Title: Proteins co-purifying with endogenously FLAG-tagged TTC30B from human HEK293T cells

TTC30B (also called IFT70B) is the paralogue of TTC30A, and both are subunits of intraflagellar transport complex B, which is required to assemble cilia. A FLAG tag was knocked into the endogenous TTC30B gene of HEK293T cells. Cells were serum starved for 16 h to favour ciliogenesis, and lysates were purified on anti-FLAG beads. Untagged cells given an empty Cas9 vector provided the background pull-downs.

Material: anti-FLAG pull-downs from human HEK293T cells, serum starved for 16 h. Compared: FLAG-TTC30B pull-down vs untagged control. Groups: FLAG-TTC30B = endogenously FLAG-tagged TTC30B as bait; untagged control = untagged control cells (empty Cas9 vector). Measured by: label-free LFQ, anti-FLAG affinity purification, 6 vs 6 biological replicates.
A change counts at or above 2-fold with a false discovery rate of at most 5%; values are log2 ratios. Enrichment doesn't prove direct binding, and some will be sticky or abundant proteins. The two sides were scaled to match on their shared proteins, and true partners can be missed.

Of 1784 proteins tested, 42 were enriched.

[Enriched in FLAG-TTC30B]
gene	accession	description	log2 ratio	consistent replicates
IFT172	Q9UG01	Intraflagellar transport protein 172 homolog	+7.8	6/6
IFT52	Q9Y366	Intraflagellar transport protein 52 homolog	+6.9	6/6
IFT80	Q9P2H3	Intraflagellar transport protein 80 homolog	+6.8	6/6
IFT56	A0AVF1	Intraflagellar transport protein 56	+6.7	6/6
IFT46	Q9NQC8	Intraflagellar transport protein 46 homolog	+6.7	6/6
IFT74	Q96LB3	Intraflagellar transport protein 74 homolog	+6.4	6/6
IFT81	Q8WYA0	Intraflagellar transport protein 81 homolog	+6.1	6/6
IFT27	Q9BW83	Intraflagellar transport protein 27 homolog	+3.8	6/6
IFT25	Q9Y547	Intraflagellar transport protein 25 homolog	+3.5	6/6
CT45A10/CT45A2/CT45A9/…	P0DMU9	Cancer/testis antigen family 45 member A10	+2.3	6/6
TRMT11	Q7Z4G4	tRNA (guanine(10)-N(2))-methyltransferase TRMT11	+1.8	6/6
H4C1	P62805	Histone H4	+1.7	6/6
KCTD17	Q8N5Z5	BTB/POZ domain-containing protein KCTD17	+1.5	6/6
CPVL	Q9H3G5	Probable serine carboxypeptidase CPVL	+1.4	6/6
FAM76B	Q5HYJ3	Protein FAM76B	+1.4	6/6
NOL6	Q9H6R4	Nucleolar protein 6	+1.3	6/6
SNRPD3	P62318	Small nuclear ribonucleoprotein Sm D3	+1.3	6/6
CHD1	O14646	Chromodomain-helicase-DNA-binding protein 1	+1.3	6/6
RADIL	Q96JH8	Ras-associating and dilute domain-containing protein	+1.2	6/6
LIAT1	Q6ZQX7	Protein LIAT1	+1.2	6/6
APOBEC3C	Q9NRW3	DNA dC->dU-editing enzyme APOBEC-3C	+1.2	6/6
ERAL1	O75616	GTPase Era, mitochondrial	+1.2	4/4
MCM5	P33992	DNA replication licensing factor MCM5	+1.1	6/6
RRP7A	Q9Y3A4	Ribosomal RNA-processing protein 7 homolog A	+1.1	5/5
GLYR1	Q49A26	Cytokine-like nuclear factor N-PAC	+1.1	6/6
KRI1	Q8N9T8	Protein KRI1 homolog	+1.1	6/6
PHRF1	Q9P1Y6	PHD and RING finger domain-containing protein 1	+1.0	6/6
TRMT112	Q9UI30	Multifunctional methyltransferase subunit TRM112-like protein	+1.0	6/6
PRPF31	Q8WWY3	U4/U6 small nuclear ribonucleoprotein Prp31	+1.0	6/6
SPIN2B/SPIN2A	Q9BPZ2	Spindlin-2B	+1.0	6/6

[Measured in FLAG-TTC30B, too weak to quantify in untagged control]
gene	accession	protein	replicates detected
IFT88	Q13099	Intraflagellar transport protein 88 homolog	6/6
IFT70B	Q8N4P2	Intraflagellar transport protein 70B	6/6
IFT22	Q9H7X7	Intraflagellar transport protein 22 homolog	6/6
IFT20	Q8IY31	Intraflagellar transport protein 20 homolog	6/6
CLUAP1	Q96AJ1	Clusterin-associated protein 1	6/6
SKI	P12755	Ski oncogene	6/6
TRAF3IP1	Q8TDR0	TRAF3-interacting protein 1	6/6
CROCC	Q5TZA2	Rootletin	6/6
PURB	Q96QR8	Transcriptional regulator protein Pur-beta	5/6
ZCCHC3	Q9NUD5	Zinc finger CCHC domain-containing protein 3	5/6
HP1BP3	Q5SSJ5	Heterochromatin protein 1-binding protein 3	5/6
THOC7	Q6I9Y2	THO complex subunit 7	5/6

The bait itself (IFT70B) is captured, together with the full set of IFT-B subunits, which dominate the strongly enriched proteins. Beyond the IFT machinery, the list holds a spread of nuclear and nucleolar proteins with only about two- to three-fold enrichment, such as histone H4, splicing factors and rRNA-processing factors. These weak enrichments are more likely to be background binding than specific partners. The ciliary rootlet protein rootletin (CROCC) is found only with the bait.